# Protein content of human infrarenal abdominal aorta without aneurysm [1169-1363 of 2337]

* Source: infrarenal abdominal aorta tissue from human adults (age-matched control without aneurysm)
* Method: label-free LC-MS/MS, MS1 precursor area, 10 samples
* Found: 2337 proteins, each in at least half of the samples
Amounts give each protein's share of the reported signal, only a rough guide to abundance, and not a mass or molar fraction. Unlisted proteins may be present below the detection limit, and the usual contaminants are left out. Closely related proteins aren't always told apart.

{"gene name": "RAB1B", "name": "Ras-related protein Rab-1B", "abundance (ppm)": 20, "seen in": "10/10"}
{"gene name": "PREP", "name": "Prolyl endopeptidase", "abundance (ppm)": 20, "seen in": "10/10"}
{"gene name": "PLXDC2", "name": "Plexin domain-containing protein 2", "abundance (ppm)": 20, "seen in": "10/10"}
{"gene name": "ATP6V1E1", "name": "V-type proton ATPase subunit E 1", "abundance (ppm)": 20, "seen in": "10/10"}
{"gene name": "DECR1", "name": "2,4-dienoyl-CoA reductase [(3E)-enoyl-CoA-producing], mitochondrial", "abundance (ppm)": 20, "seen in": "10/10"}
{"gene name": "LZIC", "name": "Protein LZIC", "abundance (ppm)": 20, "seen in": "10/10"}
{"gene name": "PSMC5", "name": "26S proteasome regulatory subunit 8", "abundance (ppm)": 20, "seen in": "10/10"}
{"gene name": "RNASE4", "name": "Ribonuclease 4", "abundance (ppm)": 20, "seen in": "10/10"}
{"gene name": "IDH3A", "name": "Isocitrate dehydrogenase [NAD] subunit alpha, mitochondrial", "abundance (ppm)": 20, "seen in": "10/10"}
{"gene name": "SNX12", "name": "Sorting nexin-12", "abundance (ppm)": 20, "seen in": "10/10"}
{"gene name": "SLC25A12", "name": "Electrogenic aspartate/glutamate antiporter SLC25A12, mitochondrial", "abundance (ppm)": 20, "seen in": "10/10"}
{"gene name": "CPB2", "name": "Carboxypeptidase B2", "abundance (ppm)": 20, "seen in": "10/10"}
{"gene name": "SCRN2", "name": "Secernin-2", "abundance (ppm)": 20, "seen in": "10/10"}
{"gene name": "SPARC", "name": "SPARC", "abundance (ppm)": 20, "seen in": "10/10"}
{"gene name": "NUDT5", "name": "ADP-sugar pyrophosphatase", "abundance (ppm)": 20, "seen in": "10/10"}
{"gene name": "GNAI3", "name": "Guanine nucleotide-binding protein G(i) subunit alpha-3", "abundance (ppm)": 19, "seen in": "10/10"}
{"gene name": "GALK1", "name": "Galactokinase", "abundance (ppm)": 19, "seen in": "10/10"}
{"gene name": "PRXL2A", "name": "Peroxiredoxin-like 2A", "abundance (ppm)": 19, "seen in": "10/10"}
{"gene name": "PSMD9", "name": "26S proteasome non-ATPase regulatory subunit 9", "abundance (ppm)": 19, "seen in": "10/10"}
{"gene name": "GAA", "name": "Lysosomal alpha-glucosidase", "abundance (ppm)": 19, "seen in": "10/10"}
{"gene name": "TRIM28", "name": "Transcription intermediary factor 1-beta", "abundance (ppm)": 19, "seen in": "10/10"}
{"gene name": "ADI1", "name": "Acireductone dioxygenase", "abundance (ppm)": 19, "seen in": "10/10"}
{"gene name": "NT5DC1", "name": "5'-nucleotidase domain-containing protein 1", "abundance (ppm)": 19, "seen in": "10/10"}
{"gene name": "AK2", "name": "Adenylate kinase 2, mitochondrial", "abundance (ppm)": 19, "seen in": "10/10"}
{"gene name": "EPB41", "name": "Protein 4.1", "abundance (ppm)": 19, "seen in": "10/10"}
{"gene name": "UNC45A", "name": "Protein unc-45 homolog A", "abundance (ppm)": 19, "seen in": "10/10"}
{"gene name": "STK24", "name": "Serine/threonine-protein kinase 24", "abundance (ppm)": 19, "seen in": "10/10"}
{"gene name": "TRIP6", "name": "Thyroid receptor-interacting protein 6", "abundance (ppm)": 19, "seen in": "10/10"}
{"gene name": "CYB5R2", "name": "NADH-cytochrome b5 reductase 2", "abundance (ppm)": 19, "seen in": "10/10"}
{"gene name": "LRPAP1", "name": "Alpha-2-macroglobulin receptor-associated protein", "abundance (ppm)": 19, "seen in": "10/10"}
{"gene name": "RAB35", "name": "Ras-related protein Rab-35", "abundance (ppm)": 19, "seen in": "10/10"}
{"gene name": "LNPK", "name": "Endoplasmic reticulum junction formation protein lunapark", "abundance (ppm)": 19, "seen in": "10/10"}
{"gene name": "HIBCH", "name": "3-hydroxyisobutyryl-CoA hydrolase, mitochondrial", "abundance (ppm)": 19, "seen in": "10/10"}
{"gene name": "IGFBP5", "name": "Insulin-like growth factor-binding protein 5", "abundance (ppm)": 19, "seen in": "10/10"}
{"gene name": "TIMP3", "name": "Metalloproteinase inhibitor 3", "abundance (ppm)": 19, "seen in": "10/10"}
{"gene name": "PITPNA", "name": "Phosphatidylinositol transfer protein alpha isoform", "abundance (ppm)": 19, "seen in": "10/10"}
{"gene name": "CYCS", "name": "Cytochrome c", "abundance (ppm)": 19, "seen in": "10/10"}
{"gene name": "AIFM1", "name": "Apoptosis-inducing factor 1, mitochondrial", "abundance (ppm)": 19, "seen in": "10/10"}
{"gene name": "PBXIP1", "name": "Pre-B-cell leukemia transcription factor-interacting protein 1", "abundance (ppm)": 19, "seen in": "10/10"}
{"gene name": "HIBADH", "name": "3-hydroxyisobutyrate dehydrogenase, mitochondrial", "abundance (ppm)": 19, "seen in": "10/10"}
{"gene name": "STT3A", "name": "Dolichyl-diphosphooligosaccharide--protein glycosyltransferase subunit STT3A", "abundance (ppm)": 19, "seen in": "10/10"}
{"gene name": "RPL26", "name": "Large ribosomal subunit protein uL24", "abundance (ppm)": 19, "seen in": "10/10"}
{"gene name": "NAPG", "name": "Gamma-soluble NSF attachment protein", "abundance (ppm)": 19, "seen in": "10/10"}
{"gene name": "DPP3", "name": "Dipeptidyl peptidase 3", "abundance (ppm)": 18, "seen in": "10/10"}
{"gene name": "NDUFA4", "name": "Cytochrome c oxidase subunit NDUFA4", "abundance (ppm)": 18, "seen in": "10/10"}
{"gene name": "RPL9", "name": "Large ribosomal subunit protein uL6", "abundance (ppm)": 18, "seen in": "10/10"}
{"gene name": "GGT5", "name": "Glutathione hydrolase 5 proenzyme", "abundance (ppm)": 18, "seen in": "10/10"}
{"gene name": "VPS4B", "name": "Vacuolar protein sorting-associated protein 4B", "abundance (ppm)": 18, "seen in": "10/10"}
{"gene name": "MOB1B", "name": "MOB kinase activator 1B", "abundance (ppm)": 18, "seen in": "10/10"}
{"gene name": "ASS1", "name": "Argininosuccinate synthase", "abundance (ppm)": 18, "seen in": "10/10"}
{"gene name": "THY1", "name": "Thy-1 membrane glycoprotein", "abundance (ppm)": 18, "seen in": "10/10"}
{"gene name": "CBR3", "name": "Carbonyl reductase [NADPH] 3", "abundance (ppm)": 18, "seen in": "10/10"}
{"gene name": "PSMD7", "name": "26S proteasome non-ATPase regulatory subunit 7", "abundance (ppm)": 18, "seen in": "10/10"}
{"gene name": "TMX1", "name": "Thioredoxin-related transmembrane protein 1", "abundance (ppm)": 18, "seen in": "10/10"}
{"gene name": "TFG", "name": "Protein TFG", "abundance (ppm)": 18, "seen in": "10/10"}
{"gene name": "EIF4G2", "name": "Eukaryotic translation initiation factor 4 gamma 2", "abundance (ppm)": 18, "seen in": "10/10"}
{"gene name": "GOT1", "name": "Aspartate aminotransferase, cytoplasmic", "abundance (ppm)": 18, "seen in": "10/10"}
{"gene name": "SFPQ", "name": "Splicing factor, proline- and glutamine-rich", "abundance (ppm)": 18, "seen in": "10/10"}
{"gene name": "DAPK3", "name": "Death-associated protein kinase 3", "abundance (ppm)": 18, "seen in": "10/10"}
{"gene name": "DNAJA2", "name": "DnaJ homolog subfamily A member 2", "abundance (ppm)": 18, "seen in": "10/10"}
{"gene name": "RPL38", "name": "Large ribosomal subunit protein eL38", "abundance (ppm)": 18, "seen in": "10/10"}
{"gene name": "UBA6", "name": "Ubiquitin-like modifier-activating enzyme 6", "abundance (ppm)": 18, "seen in": "10/10"}
{"gene name": "GMPPA", "name": "Mannose-1-phosphate guanylyltransferase regulatory subunit alpha", "abundance (ppm)": 18, "seen in": "10/10"}
{"gene name": "ENSA", "name": "Alpha-endosulfine", "abundance (ppm)": 18, "seen in": "10/10"}
{"gene name": "RBM3", "name": "RNA-binding protein 3", "abundance (ppm)": 18, "seen in": "10/10"}
{"gene name": "NDUFS3", "name": "NADH dehydrogenase [ubiquinone] iron-sulfur protein 3, mitochondrial", "abundance (ppm)": 18, "seen in": "10/10"}
{"gene name": "INF2", "name": "Inverted formin-2", "abundance (ppm)": 18, "seen in": "10/10"}
{"gene name": "IGHG4", "name": "Immunoglobulin heavy constant gamma 4", "abundance (ppm)": 18, "seen in": "10/10"}
{"gene name": "RPL28", "name": "60S ribosomal protein L28", "abundance (ppm)": 18, "seen in": "10/10"}
{"gene name": "MPRIP", "name": "Myosin phosphatase Rho-interacting protein", "abundance (ppm)": 18, "seen in": "10/10"}
{"gene name": "GPC1", "name": "Glypican-1", "abundance (ppm)": 18, "seen in": "10/10"}
{"gene name": "LAMB1", "name": "Laminin subunit beta-1", "abundance (ppm)": 18, "seen in": "10/10"}
{"gene name": "RALY", "name": "RNA-binding protein Raly", "abundance (ppm)": 18, "seen in": "10/10"}
{"gene name": "AK4", "name": "Adenylate kinase 4, mitochondrial", "abundance (ppm)": 18, "seen in": "10/10"}
{"gene name": "SERPINB9", "name": "Serpin B9", "abundance (ppm)": 18, "seen in": "10/10"}
{"gene name": "PPM1F", "name": "Protein phosphatase 1F", "abundance (ppm)": 18, "seen in": "10/10"}
{"gene name": "MGST3", "name": "Microsomal glutathione S-transferase 3", "abundance (ppm)": 18, "seen in": "10/10"}
{"gene name": "RAB5A", "name": "Ras-related protein Rab-5A", "abundance (ppm)": 18, "seen in": "10/10"}
{"gene name": "PSMD3", "name": "26S proteasome non-ATPase regulatory subunit 3", "abundance (ppm)": 18, "seen in": "10/10"}
{"gene name": "ITIH3", "name": "Inter-alpha-trypsin inhibitor heavy chain H3", "abundance (ppm)": 17, "seen in": "10/10"}
{"gene name": "CYC1", "name": "Cytochrome c1, heme protein, mitochondrial", "abundance (ppm)": 17, "seen in": "10/10"}
{"gene name": "GSTK1", "name": "Glutathione S-transferase kappa 1", "abundance (ppm)": 17, "seen in": "10/10"}
{"gene name": "LTBP4", "name": "Latent-transforming growth factor beta-binding protein 4", "abundance (ppm)": 17, "seen in": "10/10"}
{"gene name": "PRKAA1", "name": "5'-AMP-activated protein kinase catalytic subunit alpha-1", "abundance (ppm)": 17, "seen in": "10/10"}
{"gene name": "ERGIC1", "name": "Endoplasmic reticulum-Golgi intermediate compartment protein 1", "abundance (ppm)": 17, "seen in": "10/10"}
{"gene name": "IPO7", "name": "Importin-7", "abundance (ppm)": 17, "seen in": "10/10"}
{"gene name": "COL8A1", "name": "Collagen alpha-1(VIII) chain", "abundance (ppm)": 17, "seen in": "10/10"}
{"gene name": "EIF3A", "name": "Eukaryotic translation initiation factor 3 subunit A", "abundance (ppm)": 17, "seen in": "10/10"}
{"gene name": "RPS6", "name": "Small ribosomal subunit protein eS6", "abundance (ppm)": 17, "seen in": "10/10"}
{"gene name": "CARTPT", "name": "Cocaine- and amphetamine-regulated transcript protein", "abundance (ppm)": 17, "seen in": "8/10"}
{"gene name": "ITGA11", "name": "Integrin alpha-11", "abundance (ppm)": 17, "seen in": "10/10"}
{"gene name": "EFHD2", "name": "EF-hand domain-containing protein D2", "abundance (ppm)": 17, "seen in": "10/10"}
{"gene name": "HSPA12A", "name": "Heat shock 70 kDa protein 12A", "abundance (ppm)": 17, "seen in": "10/10"}
{"gene name": "FDPS", "name": "Farnesyl pyrophosphate synthase", "abundance (ppm)": 17, "seen in": "10/10"}
{"gene name": "ADSL", "name": "Adenylosuccinate lyase", "abundance (ppm)": 17, "seen in": "10/10"}
{"gene name": "KHDRBS1", "name": "KH domain-containing, RNA-binding, signal transduction-associated protein 1", "abundance (ppm)": 17, "seen in": "10/10"}
{"gene name": "ACOT2", "name": "Acyl-coenzyme A thioesterase 2, mitochondrial", "abundance (ppm)": 17, "seen in": "10/10"}
{"gene name": "SNRPD3", "name": "Small nuclear ribonucleoprotein Sm D3", "abundance (ppm)": 17, "seen in": "10/10"}
{"gene name": "KIAA1671", "name": "Uncharacterized protein KIAA1671", "abundance (ppm)": 17, "seen in": "10/10"}
{"gene name": "HNMT", "name": "Histamine N-methyltransferase", "abundance (ppm)": 17, "seen in": "10/10"}
{"gene name": "SH3GL1", "name": "Endophilin-A2", "abundance (ppm)": 17, "seen in": "10/10"}
{"gene name": "NAE1", "name": "NEDD8-activating enzyme E1 regulatory subunit", "abundance (ppm)": 17, "seen in": "10/10"}
{"gene name": "SORT1", "name": "Sortilin", "abundance (ppm)": 17, "seen in": "10/10"}
{"gene name": "F12", "name": "Coagulation factor XII", "abundance (ppm)": 17, "seen in": "10/10"}
{"gene name": "GMDS", "name": "GDP-mannose 4,6 dehydratase", "abundance (ppm)": 16, "seen in": "10/10"}
{"gene name": "UBE2I", "name": "SUMO-conjugating enzyme UBC9", "abundance (ppm)": 16, "seen in": "10/10"}
{"gene name": "TOM1L2", "name": "TOM1-like protein 2", "abundance (ppm)": 16, "seen in": "10/10"}
{"gene name": "FKBP2", "name": "Peptidyl-prolyl cis-trans isomerase FKBP2", "abundance (ppm)": 16, "seen in": "10/10"}
{"gene name": "BPNT1", "name": "3'(2'),5'-bisphosphate nucleotidase 1", "abundance (ppm)": 16, "seen in": "10/10"}
{"gene name": "FUS", "name": "RNA-binding protein FUS", "abundance (ppm)": 16, "seen in": "10/10"}
{"gene name": "RAP2C", "name": "Ras-related protein Rap-2c", "abundance (ppm)": 16, "seen in": "10/10"}
{"gene name": "NAXD", "name": "ATP-dependent (S)-NAD(P)H-hydrate dehydratase", "abundance (ppm)": 16, "seen in": "10/10"}
{"gene name": "SPON1", "name": "Spondin-1", "abundance (ppm)": 16, "seen in": "10/10"}
{"gene name": "ARF5", "name": "ADP-ribosylation factor 5", "abundance (ppm)": 16, "seen in": "10/10"}
{"gene name": "H1-10", "name": "Histone H1.10", "abundance (ppm)": 16, "seen in": "10/10"}
{"gene name": "RPS26", "name": "Small ribosomal subunit protein eS26", "abundance (ppm)": 16, "seen in": "10/10"}
{"gene name": "AGL", "name": "Glycogen debranching enzyme", "abundance (ppm)": 16, "seen in": "10/10"}
{"gene name": "EIF3I", "name": "Eukaryotic translation initiation factor 3 subunit I", "abundance (ppm)": 16, "seen in": "10/10"}
{"gene name": "ASPN", "name": "Asporin", "abundance (ppm)": 16, "seen in": "10/10"}
{"gene name": "SRSF6", "name": "Serine/arginine-rich splicing factor 6", "abundance (ppm)": 16, "seen in": "10/10"}
{"gene name": "EPS15L1", "name": "Epidermal growth factor receptor substrate 15-like 1", "abundance (ppm)": 16, "seen in": "10/10"}
{"gene name": "VPS26A", "name": "Vacuolar protein sorting-associated protein 26A", "abundance (ppm)": 16, "seen in": "10/10"}
{"gene name": "ATP5PF", "name": "ATP synthase peripheral stalk subunit F6, mitochondrial", "abundance (ppm)": 16, "seen in": "10/10"}
{"gene name": "PSMB5", "name": "Proteasome subunit beta type-5", "abundance (ppm)": 16, "seen in": "10/10"}
{"gene name": "PSMF1", "name": "Proteasome inhibitor PI31 subunit", "abundance (ppm)": 16, "seen in": "10/10"}
{"gene name": "PDE5A", "name": "cGMP-specific 3',5'-cyclic phosphodiesterase", "abundance (ppm)": 16, "seen in": "10/10"}
{"gene name": "RILPL1", "name": "RILP-like protein 1", "abundance (ppm)": 16, "seen in": "10/10"}
{"gene name": "ERLIN2", "name": "Erlin-2", "abundance (ppm)": 16, "seen in": "10/10"}
{"gene name": "DNM1L", "name": "Dynamin-1-like protein", "abundance (ppm)": 16, "seen in": "10/10"}
{"gene name": "ARPC5L", "name": "Actin-related protein 2/3 complex subunit 5-like protein", "abundance (ppm)": 16, "seen in": "10/10"}
{"gene name": "ACAT2", "name": "Acetyl-CoA acetyltransferase, cytosolic", "abundance (ppm)": 16, "seen in": "10/10"}
{"gene name": "KHSRP", "name": "Far upstream element-binding protein 2", "abundance (ppm)": 16, "seen in": "10/10"}
{"gene name": "PRKDC", "name": "DNA-dependent protein kinase catalytic subunit", "abundance (ppm)": 15, "seen in": "10/10"}
{"gene name": "EIF2S2", "name": "Eukaryotic translation initiation factor 2 subunit 2", "abundance (ppm)": 15, "seen in": "10/10"}
{"gene name": "G3BP1", "name": "Ras GTPase-activating protein-binding protein 1", "abundance (ppm)": 15, "seen in": "10/10"}
{"gene name": "STAM", "name": "Signal transducing adapter molecule 1", "abundance (ppm)": 15, "seen in": "10/10"}
{"gene name": "MRC1", "name": "Macrophage mannose receptor 1", "abundance (ppm)": 15, "seen in": "10/10"}
{"gene name": "FCGRT", "name": "IgG receptor FcRn large subunit p51", "abundance (ppm)": 15, "seen in": "10/10"}
{"gene name": "TNS2", "name": "Tensin-2", "abundance (ppm)": 15, "seen in": "10/10"}
{"gene name": "APPL1", "name": "DCC-interacting protein 13-alpha", "abundance (ppm)": 15, "seen in": "10/10"}
{"gene name": "RPL24", "name": "Large ribosomal subunit protein eL24", "abundance (ppm)": 15, "seen in": "10/10"}
{"gene name": "GPC6", "name": "Glypican-6", "abundance (ppm)": 15, "seen in": "10/10"}
{"gene name": "NNT", "name": "NAD(P) transhydrogenase, mitochondrial", "abundance (ppm)": 15, "seen in": "10/10"}
{"gene name": "SCP2", "name": "Sterol carrier protein 2", "abundance (ppm)": 15, "seen in": "10/10"}
{"gene name": "UBA2", "name": "SUMO-activating enzyme subunit 2", "abundance (ppm)": 15, "seen in": "10/10"}
{"gene name": "DPP7", "name": "Dipeptidyl peptidase 2", "abundance (ppm)": 15, "seen in": "10/10"}
{"gene name": "PPP2R5D", "name": "Serine/threonine-protein phosphatase 2A 56 kDa regulatory subunit delta isoform", "abundance (ppm)": 15, "seen in": "10/10"}
{"gene name": "PLIN1", "name": "Perilipin-1", "abundance (ppm)": 15, "seen in": "10/10"}
{"gene name": "HPR", "name": "Haptoglobin-related protein", "abundance (ppm)": 15, "seen in": "10/10"}
{"gene name": "RAB34", "name": "Ras-related protein Rab-34, isoform NARR", "abundance (ppm)": 15, "seen in": "10/10"}
{"gene name": "GBP1", "name": "Guanylate-binding protein 1", "abundance (ppm)": 15, "seen in": "10/10"}
{"gene name": "PDCD10", "name": "Programmed cell death protein 10", "abundance (ppm)": 15, "seen in": "10/10"}
{"gene name": "PPFIBP1", "name": "Liprin-beta-1", "abundance (ppm)": 15, "seen in": "10/10"}
{"gene name": "WFS1", "name": "Wolframin", "abundance (ppm)": 15, "seen in": "10/10"}
{"gene name": "IMPDH2", "name": "Inosine-5'-monophosphate dehydrogenase 2", "abundance (ppm)": 15, "seen in": "10/10"}
{"gene name": "PDGFRB", "name": "Platelet-derived growth factor receptor beta", "abundance (ppm)": 15, "seen in": "10/10"}
{"gene name": "SAA2", "name": "Serum amyloid A-2 protein", "abundance (ppm)": 15, "seen in": "9/10"}
{"gene name": "MTDH", "name": "Protein LYRIC", "abundance (ppm)": 15, "seen in": "10/10"}
{"gene name": "AP2A1", "name": "AP-2 complex subunit alpha-1", "abundance (ppm)": 15, "seen in": "10/10"}
{"gene name": "PCDH7", "name": "Protocadherin-7", "abundance (ppm)": 15, "seen in": "10/10"}
{"gene name": "ANP32E", "name": "Acidic leucine-rich nuclear phosphoprotein 32 family member E", "abundance (ppm)": 15, "seen in": "10/10"}
{"gene name": "PDAP1", "name": "28 kDa heat- and acid-stable phosphoprotein", "abundance (ppm)": 14, "seen in": "10/10"}
{"gene name": "SCFD1", "name": "Sec1 family domain-containing protein 1", "abundance (ppm)": 14, "seen in": "10/10"}
{"gene name": "COPS5", "name": "COP9 signalosome complex subunit 5", "abundance (ppm)": 14, "seen in": "10/10"}
{"gene name": "CARS1", "name": "Cysteine--tRNA ligase, cytoplasmic", "abundance (ppm)": 14, "seen in": "10/10"}
{"gene name": "VAPB", "name": "Vesicle-associated membrane protein-associated protein B/C", "abundance (ppm)": 14, "seen in": "10/10"}
{"gene name": "RPS27L", "name": "40S ribosomal protein S27", "abundance (ppm)": 14, "seen in": "10/10"}
{"gene name": "TMX4", "name": "Thioredoxin-related transmembrane protein 4", "abundance (ppm)": 14, "seen in": "10/10"}
{"gene name": "EIF3F", "name": "Eukaryotic translation initiation factor 3 subunit F", "abundance (ppm)": 14, "seen in": "10/10"}
{"gene name": "VWF", "name": "von Willebrand factor", "abundance (ppm)": 14, "seen in": "10/10"}
{"gene name": "UBE2V2", "name": "Ubiquitin-conjugating enzyme E2 variant 2", "abundance (ppm)": 14, "seen in": "10/10"}
{"gene name": "DCTN3", "name": "Dynactin subunit 3", "abundance (ppm)": 14, "seen in": "10/10"}
{"gene name": "CDH1", "name": "Cadherin-1", "abundance (ppm)": 14, "seen in": "10/10"}
{"gene name": "SLK", "name": "STE20-like serine/threonine-protein kinase", "abundance (ppm)": 14, "seen in": "10/10"}
{"gene name": "PYGM", "name": "Glycogen phosphorylase, muscle form", "abundance (ppm)": 14, "seen in": "10/10"}
{"gene name": "PFDN5", "name": "Prefoldin subunit 5", "abundance (ppm)": 14, "seen in": "10/10"}
{"gene name": "PLXNB2", "name": "Plexin-B2", "abundance (ppm)": 14, "seen in": "10/10"}
{"gene name": "MCFD2", "name": "Multiple coagulation factor deficiency protein 2", "abundance (ppm)": 14, "seen in": "10/10"}
{"gene name": "CACYBP", "name": "Calcyclin-binding protein", "abundance (ppm)": 14, "seen in": "10/10"}
{"gene name": "RPL14", "name": "Large ribosomal subunit protein eL14", "abundance (ppm)": 14, "seen in": "10/10"}
{"gene name": "BST1", "name": "ADP-ribosyl cyclase/cyclic ADP-ribose hydrolase 2", "abundance (ppm)": 14, "seen in": "10/10"}
{"gene name": "PSIP1", "name": "PC4 and SFRS1-interacting protein", "abundance (ppm)": 14, "seen in": "10/10"}
{"gene name": "GNA13", "name": "Guanine nucleotide-binding protein subunit alpha-13", "abundance (ppm)": 14, "seen in": "10/10"}
{"gene name": "RPS12", "name": "Small ribosomal subunit protein eS12", "abundance (ppm)": 14, "seen in": "10/10"}
{"gene name": "ATG3", "name": "Ubiquitin-like-conjugating enzyme ATG3", "abundance (ppm)": 14, "seen in": "10/10"}
{"gene name": "RPL29", "name": "Large ribosomal subunit protein eL29", "abundance (ppm)": 14, "seen in": "10/10"}
{"gene name": "RBP4", "name": "Retinol-binding protein 4", "abundance (ppm)": 14, "seen in": "10/10"}
{"gene name": "CAPRIN1", "name": "Caprin-1", "abundance (ppm)": 14, "seen in": "10/10"}
{"gene name": "FUBP1", "name": "Far upstream element-binding protein 1", "abundance (ppm)": 14, "seen in": "10/10"}
{"gene name": "STXBP1", "name": "Syntaxin-binding protein 1", "abundance (ppm)": 14, "seen in": "10/10"}
{"gene name": "KRT19", "name": "Keratin, type I cytoskeletal 19", "abundance (ppm)": 14, "seen in": "10/10"}
{"gene name": "PSMD5", "name": "26S proteasome non-ATPase regulatory subunit 5", "abundance (ppm)": 14, "seen in": "10/10"}
{"gene name": "ZMPSTE24", "name": "CAAX prenyl protease 1 homolog", "abundance (ppm)": 14, "seen in": "10/10"}
{"gene name": "PFDN2", "name": "Prefoldin subunit 2", "abundance (ppm)": 14, "seen in": "10/10"}
{"gene name": "PCNA", "name": "Proliferating cell nuclear antigen", "abundance (ppm)": 14, "seen in": "10/10"}